## 4-nitrophenylphosphatase (RHTO_00734), Rhodotorula toruloides [M7WX69]

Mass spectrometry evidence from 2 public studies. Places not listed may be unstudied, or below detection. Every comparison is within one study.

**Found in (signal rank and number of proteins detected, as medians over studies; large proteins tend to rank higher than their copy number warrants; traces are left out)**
  cultured cells | #1100 of 2600 (2 studies, 800 to 1400)

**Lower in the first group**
  120 h stationary phase vs 48 h exponential phase [Rhodotorula toruloides cells grown on xylose in batch bioreactors]: 1.9-fold (n=3)
  168 h late stationary phase vs 48 h exponential phase [Rhodotorula toruloides cells grown on xylose in batch bioreactors]: 1.7-fold (n=3)